Title: vrk-1 Serine/threonine-protein kinase VRK1 in Caenorhabditis elegans [Q19848]

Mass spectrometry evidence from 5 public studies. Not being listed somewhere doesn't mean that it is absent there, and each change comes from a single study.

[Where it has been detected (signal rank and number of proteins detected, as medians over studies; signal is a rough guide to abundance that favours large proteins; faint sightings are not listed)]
young adult — no. 2000 of 5400 (1 study)
L4 larva — no. 2500 of 6000 (1 study)
whole animal — no. 2800 of 6000 (1 study)
whole organism — no. 2900 of 5300 (1 study)

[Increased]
day 6 vs day 0, wild type, in insoluble protein aggregates from Caenorhabditis elegans: 2.3-fold (n=3)

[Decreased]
GCN1 mutant vs wild type, young, in polysome fraction of Caenorhabditis elegans: 2.5-fold (n=3)